== Mus musculus Bptf – Bromodomain PHD finger transcription factor [A2A654] ==

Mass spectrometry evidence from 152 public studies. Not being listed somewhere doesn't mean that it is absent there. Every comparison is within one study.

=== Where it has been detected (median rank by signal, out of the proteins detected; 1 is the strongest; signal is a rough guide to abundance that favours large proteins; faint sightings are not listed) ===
• ML-1 cells | #410 of 7000 (1 study)
• Th17 cells | #590 of 6000 (1 study)
• lymph node T cells | #710 of 7000 (1 study)
• Th2 cells | #1300 of 7200 (2 studies, 980 to 1600)
• B cells | #1200 of 6000 (3 studies, 260 to 1400)
• spleen B cells | #1200 of 5900 (2 studies, 1000 to 1500)
• C2C12 cells | #1500 of 7200 (1 study)
• naive CD4+ T cells | #1000 of 3100 (1 study)
• blood progenitor cells | #1700 of 8300 (1 study)
• T cells | #1400 of 5100 (2 studies, 1200 to 1600)
• sperm | #1000 of 2700 (1 study)
• mIMCD-3 cells | #1400 of 4700 (1 study)
• activated B cells | #1900 of 7800 (2 studies, 1600 to 2200)
• gastruloids | #1600 of 5000 (1 study)
• KP-1 cells | #1400 of 3600 (1 study)
• embryonic stem cells | #1700 of 4900 (12 studies, middle half 1400 to 1900)
• naive CD8+ T cells | #1700 of 4700 (2 studies, 1600 to 1800)
• pluripotent stem cells | #2000 of 7000 (1 study)
• spermatogonia | #1700 of 4600 (1 study)
• head | #1900 of 5800 (1 study)
• NSC-34 cells | #2100 of 6300 (1 study)
• embryo | #2000 of 5700 (1 study)
• preMegE bone marrow progenitors | #1800 of 4200 (1 study)
• hepatoma cells | #2600 of 8600 (1 study)
• CD8+ T cells | #2300 of 6800 (7 studies, 790 to 3800)
• preCFU-E bone marrow progenitors | #2000 of 4400 (1 study)
• CD4+ T cells | #2600 of 7100 (6 studies, 800 to 3800)
• spinal cord neural stem cells | #2300 of 5400 (1 study)
• pre-B cells | #1800 of 3100 (1 study)
• posterior presomitic mesoderm | #2900 of 7400 (1 study)
• glomeruli | #3300 of 9700 (1 study)
• AML cells | #2500 of 5600 (1 study)
• fibroblasts | #2700 of 6400 (2 studies, 2400 to 2900)
• anterior presomitic mesoderm | #2900 of 7500 (1 study)
• neocortex | #2500 of 5100 (1 study)
• N9 microglia | #2800 of 6300 (1 study)
• KPK cells | #2200 of 3700 (1 study)
• somites | #3200 of 7500 (1 study)
• cortical neurons | #3200 of 7300 (2 studies, 2200 to 4200)
• astrocytes | #2900 of 6100 (1 study)
• cortical astrocytes | #3000 of 6500 (1 study)
• CGR8 cells | #3000 of 6000 (1 study)
• bone marrow inflammatory monocytes | #3200 of 6700 (1 study)
• LM3 cells | #3000 of 5800 (1 study)
• hippocampus | #3300 of 6700 (4 studies, 2200 to 5400)
• cytotoxic T cells | #3200 of 6600 (5 studies, 2600 to 3500)
• cortex | #3300 of 6700 (1 study)
• microglia | #3200 of 6300 (3 studies, 3200 to 3500)
• LLC cells | #3000 of 5500 (1 study)
• primary myoblasts | #3200 of 6000 (1 study)
• bone marrow monocytes | #2700 of 4200 (1 study)
• retina | #3200 of 5800 (1 study)
• induced regulatory T cells | #2600 of 3800 (1 study)
• forebrain | #3600 of 7600 (1 study)
• thymus | #3700 of 8000 (1 study)
• bone marrow-derived macrophages | #3600 of 7100 (2 studies, 2300 to 4900)
• Ba/F3 cells | #3200 of 5700 (1 study)
• liver sinusoidal endothelial cells | #3400 of 6500 (1 study)
• olfactory bulb | #3100 of 5200 (2 studies, 2300 to 3900)
• embryonic fibroblasts | #3500 of 6700 (8 studies, middle half 2300 to 4100)
• brain | #3700 of 7300 (4 studies, 3000 to 4500)
• blood myeloid cells | #3400 of 6000 (1 study)
• lung neutrophils | #2900 of 4200 (1 study)
• kidney | #4200 of 8700 (2 studies, 3900 to 4500)
• marginal zone B cells | #3400 of 4900 (1 study)
• splenic marginal zone B cells | #3400 of 4900 (1 study)
• cerebral cortex | #4600 of 8600 (1 study)
• MIN6 cells | #4500 of 8300 (1 study)
• mast cells | #4100 of 6600 (1 study)
• B16 cells | #3800 of 5600 (1 study)
• liver | #4100 of 6500 (5 studies, 3100 to 5200)
• pancreatic cancer cells | #4400 of 7100 (1 study)
• spleen | #4700 of 7900 (4 studies, 2100 to 5200)
• MH22a cells | #4200 of 6300 (1 study)
• forearm bone | #4400 of 6400 (1 study)
• podocytes | #4700 of 7400 (1 study)
• hematopoietic progenitor cells | #4500 of 6600 (1 study)
• intestinal epithelial cells | #4800 of 7300 (1 study)
• IMG microglial cells | #4900 of 7700 (2 studies, 4600 to 5300)
• kidney glomerulus | #5400 of 8800 (1 study)
• primary neurons | #5600 of 9200 (1 study)
• lung | #5500 of 8400 (3 studies, 2400 to 5900)
• testis | #6000 of 9600 (2 studies, 5200 to 6700)
• thalamus | #5800 of 8800 (1 study)
• thoracic aorta | #5500 of 7900 (1 study)

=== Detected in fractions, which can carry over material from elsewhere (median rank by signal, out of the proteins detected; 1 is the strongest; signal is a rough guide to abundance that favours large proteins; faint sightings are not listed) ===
• embryonic fibroblasts, chromatin gradient fraction 2 | #130 of 1900 (1 study)
• forebrain excitatory neurons, nucleus | #200 of 2100 (1 study)
• C2C12 cells, nucleus | #360 of 5800 (1 study)
• early differentiated embryonic stem cells, chromatin | #420 of 4200 (1 study)
• pluripotent stem cells, chromatin | #500 of 5600 (1 study)
• embryonic stem cells, chromatin | #470 of 3500 (5 studies, 270 to 880)
• embryonic stem cells, nuclear extract | #530 of 3800 (1 study)
• embryonic stem cells, nucleus | #710 of 4900 (2 studies, 190 to 1200)
• epiblast stem cells, chromatin | #700 of 4000 (1 study)
• brain, pericentric heterochromatin | #600 of 2800 (1 study)
• stem cells, chromatin | #1200 of 4600 (1 study)

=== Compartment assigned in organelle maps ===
• nuclear pore complex/nuclear | primary neurons

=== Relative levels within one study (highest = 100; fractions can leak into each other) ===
• microglia 100, cultured microglia 7, BV-2 cells 6

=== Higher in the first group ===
• CYLD-deficient vs wild-type, day 4 of reprogramming — mouse embryonic fibroblasts and early iPSC colonies during reprogramming with Yamanaka factors — 1.7-fold (n=3)
• epiblast-like cells (48 h differentiation) vs naive embryonic stem cells, both wild type — epiblast-like cells differentiated for 48 h from mouse J1 embryonic stem cells vs naive mouse J1 embryonic stem cells cultured in 2i/LIF — 1.6-fold (n=3)

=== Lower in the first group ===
• ethanol vs untreated, in wild-type cells — mouse kidney medullary (KM) cells — quantified only in WT untreated (n=3)
• 32 °C vs 37 °C, both in 350 mOsm/l medium — quiescent primary lung fibroblasts from mice, grown to confluence in culture — 1.4-fold (n=2)
• IgE and IL-4 vs untreated — cultured primary mouse mast cells — 2-fold (n=4)
• IL-4 and IL-33 vs untreated — cultured primary mouse mast cells — 1.6-fold (n=4)
• IgE, IL-4 and IL-33 vs untreated — cultured primary mouse mast cells — 2.1-fold (n=4)

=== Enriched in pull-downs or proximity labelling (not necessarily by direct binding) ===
• TAF3 reader-BASU pull-down vs nuclear BASU alone — streptavidin pull-downs of nuclear lysates from mouse embryonic stem cells expressing BASU-tagged constructs — 2.5-fold (n=4)
• H3K9me3-targeted ProtA-Turbo vs IgG-targeted control, in Suv39h1/2 double knockout cells — streptavidin pull-downs after antibody-targeted ProtA-Turbo biotinylation in mouse embryonic stem cells — 2.1-fold (n=3)
• Zbtb2-FLAG pull-down vs untagged wild-type control pull-down — anti-FLAG pull-downs from nuclear lysates of mouse E14 embryonic stem cells grown in serum-LIF for 48 h — 2.3-fold (n=3)
• full-length ZFP57-TurboID pull-down vs TurboID alone — streptavidin pull-downs of biotinylated proteins from nuclei of mouse embryonic stem cells — 13-fold (n=4)
• Smarca5-FLAG pull-down vs untagged wild-type control pull-down — anti-FLAG pull-downs from nuclear lysates of mouse embryonic stem cells — quantified only in Smarca5-FLAG (n=3)
• SNF2H IP in wild-type cells vs mock IP in Snf2h knockout cells — anti-SNF2H pull-downs from mouse embryonic stem cells — quantified only in Wild type (n=3)
• Flag-SUZ12-L pull-down vs untagged Suz12 knockout — anti-FLAG pull-downs from nuclear extracts of mouse embryonic stem cells — 20-fold (n=3)

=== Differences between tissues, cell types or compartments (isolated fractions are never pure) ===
• cerebellum vs frontal cortex — Mus musculus — 1.6-fold higher (n=8)
• liver vs brain — Mus musculus — 1.3-fold lower (n=2)

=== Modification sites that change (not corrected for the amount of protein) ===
• S1133 phosphorylation (A2A654): dexamethasone vs untreated, both insulin-stimulated — mouse 3T3-L1 adipocytes differentiated in culture — 1.8-fold lower (n=4)
• S1187 phosphorylation (E9Q6A7): etoposide (0.5 µM, 4 h) vs untreated — mouse embryonic stem cells grown in SILAC medium — 1.5-fold higher (n=2)
• S1197 phosphorylation (E9Q6A7): etoposide (0.5 µM, 4 h) vs untreated — mouse embryonic stem cells grown in SILAC medium — 2.2-fold higher (n=2)
• S1197 phosphorylation (UID5576): 1 Gy X-rays vs unirradiated, 4 h after irradiation — mouse IB10 embryonic stem cells — 1.6-fold higher (n=6)
• S1200 phosphorylation (E9Q6A7): etoposide (0.5 µM, 4 h) vs untreated — mouse embryonic stem cells grown in SILAC medium — 2.5-fold higher (n=2)
• S1233 phosphorylation (A2A654): 4OHT induction of cRAF-ErT2 (2 h) vs non-induced, both with DMSO — Erk1-knockout, Erk2-null mouse embryonic stem cells expressing analogue-sensitive Erk2 Q103A and inducible cRAF-ErT2 — 1.5-fold lower (n=3)
• S1302 phosphorylation (A2A654): 4OHT induction of cRAF-ErT2 (2 h) vs non-induced, both with DMSO — Erk1-knockout, Erk2-null mouse embryonic stem cells expressing analogue-sensitive Erk2 Q103A and inducible cRAF-ErT2 — 1.3-fold higher (n=3)
• S1984 phosphorylation (E9Q6A7): etoposide (0.5 µM, 4 h) vs untreated — mouse embryonic stem cells grown in SILAC medium — 6.2-fold lower (n=2)
• S1984 phosphorylation (UID5616): 1 Gy X-rays vs unirradiated, 5 min after irradiation — mouse IB10 embryonic stem cells — 1.9-fold lower (n=6)
• S2264 phosphorylation (A2A654): JAK2 V617F vs wild-type JAK2, both untreated — mouse Ba/F3 pro-B cells expressing JAK2 — quantified only in V617F untreated (n=4)
• S228 phosphorylation (A2A654): JAK2 V617F vs wild-type JAK2, both untreated — mouse Ba/F3 pro-B cells expressing JAK2 — 1.8-fold lower (n=4)
• S2462 phosphorylation (A2A654): ruxolitinib and EPO vs EPO alone, wild-type JAK2 — mouse Ba/F3 pro-B cells expressing JAK2 — 1.7-fold higher (n=4)
• S2468 phosphorylation (A2A654): ruxolitinib and EPO vs EPO alone, wild-type JAK2 — mouse Ba/F3 pro-B cells expressing JAK2 — 1.6-fold higher (n=4)
• S2468 phosphorylation (A2A654): quizartinib (24 h) vs untreated — mouse Ba/F3 cells expressing FLT3-ITD with the insertion in the juxtamembrane domain — 1.8-fold higher (n=4)
• S2804 phosphorylation (A2A654): ruxolitinib and EPO vs EPO alone, wild-type JAK2 — mouse Ba/F3 pro-B cells expressing JAK2 — 1.6-fold higher (n=4)
• S585 phosphorylation (A2A654): chronic insulin vs untreated, both insulin-stimulated — mouse 3T3-L1 adipocytes differentiated in culture — 2.1-fold lower (n=4)
• S585 phosphorylation (A2A654): dexamethasone vs untreated, both insulin-stimulated — mouse 3T3-L1 adipocytes differentiated in culture — 1.6-fold lower (n=4)
• S585 phosphorylation (A2A654): dexamethasone vs untreated, both unstimulated — mouse 3T3-L1 adipocytes differentiated in culture — 1.6-fold lower (n=4)
• S585 phosphorylation (A2A654): JAK2 V617F vs wild-type JAK2, both untreated — mouse Ba/F3 pro-B cells expressing JAK2 — quantified only in V617F untreated (n=4)
• S585 phosphorylation (A2A654): EPO vs untreated, wild-type JAK2 — mouse Ba/F3 pro-B cells expressing JAK2 — quantified only in WT EPO (n=4)
• S607 phosphorylation (A2A654): HBSS starvation (1 h) vs fed DMEM, in ULK1-re-expressing cells — ULK1/ULK2 double knockout mouse embryonic fibroblasts — 1.7-fold higher (n=5)
• S929 phosphorylation (A2A655): pilocarpine-induced status epilepticus vs mock treatment, both 4 h after, diazepam given to both — hippocampus of adult male C57BL/6N mice — 1.7-fold higher (n=4)
• T1971 phosphorylation (E9Q6A7): cisplatin (5 µM, 4 h) vs untreated — mouse embryonic stem cells grown in SILAC medium — 1.7-fold lower (n=6)
• T1971 phosphorylation (E9Q6A7): etoposide (0.5 µM, 4 h) vs untreated — mouse embryonic stem cells grown in SILAC medium — 3.3-fold lower (n=2)